Title: Vacuolar protein sorting-associated protein 51 homolog (VPS51) in Gallus gallus

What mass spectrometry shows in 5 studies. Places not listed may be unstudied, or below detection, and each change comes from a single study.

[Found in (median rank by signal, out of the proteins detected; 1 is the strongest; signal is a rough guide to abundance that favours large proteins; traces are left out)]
- brain [no. 2300 of 6300 (1 study)]
- DT40 cells [no. 2300 of 5100 (2 studies, 2300 to 2400)]
- bursa of Fabricius (Gallus gallus with Reticuloendotheliosis virus) [no. 2800 of 5600 (1 study)]

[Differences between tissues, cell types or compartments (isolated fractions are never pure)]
- migrasomes (collagen) vs cell body [Gallus gallus embryo cells]: 1.4× lower (n=3)
- migrasomes (trypsin) vs cell body [Gallus gallus embryo cells]: 1.4× lower (n=2)